Xenopus tropicalis nat10 T-complex protein 1 subunit gamma

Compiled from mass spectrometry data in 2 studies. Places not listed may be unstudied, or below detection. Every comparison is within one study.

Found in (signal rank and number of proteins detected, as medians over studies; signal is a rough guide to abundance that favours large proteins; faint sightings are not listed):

* toe tip | rank 270 of 2300 (1 study)
* toe tip with claw | rank 340 of 2100 (1 study)

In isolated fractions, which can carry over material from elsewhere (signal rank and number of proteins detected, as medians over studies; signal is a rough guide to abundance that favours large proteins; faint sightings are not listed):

* skin, stratum corneum | rank 290 of 1200 (1 study)